27-Hydroxycholesterol

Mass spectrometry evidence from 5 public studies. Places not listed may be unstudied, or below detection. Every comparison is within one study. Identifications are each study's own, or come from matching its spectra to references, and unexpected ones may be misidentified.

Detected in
blood plasma (Homo sapiens): 2 studies
liver (Homo sapiens): 1 study
RAW264.7 cells (Mus musculus): 1 study
entorhinal cortex (Mus musculus): 1 study
primary visual cortex (Mus musculus): 1 study

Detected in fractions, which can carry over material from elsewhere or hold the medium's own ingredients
RAW264.7 cells, mitochondria (Mus musculus): 1 study
RAW264.7 cells, nucleus (Mus musculus): 1 study
RAW264.7 cells, plasma membrane (Mus musculus): 1 study

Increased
steatosis vs normal liver [liver biopsies from human patients]: 1.7× (n=17)
high cholesterol/high fat diet vs normal diet, both Ldlr knockout [thioglycollate-elicited peritoneal macrophages of male mice]: 1.9× (n=9)
Ldlr knockout vs wild type, both on high cholesterol/high fat diet [thioglycollate-elicited peritoneal macrophages of male mice]: 2.2× (n=9)